# LOC101264821 (Fructose-bisphosphate aldolase), Solanum lycopersicum

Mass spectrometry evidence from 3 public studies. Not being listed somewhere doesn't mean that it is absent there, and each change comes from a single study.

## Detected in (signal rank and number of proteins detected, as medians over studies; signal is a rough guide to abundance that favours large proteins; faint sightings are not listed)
leaf	no. 200 of 2100 (1 study)
stamen	no. 370 of 2100 (1 study)

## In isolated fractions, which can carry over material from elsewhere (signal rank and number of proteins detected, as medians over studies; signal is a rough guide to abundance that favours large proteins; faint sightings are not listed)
phloem exudate	no. 83 of 1900 (1 study)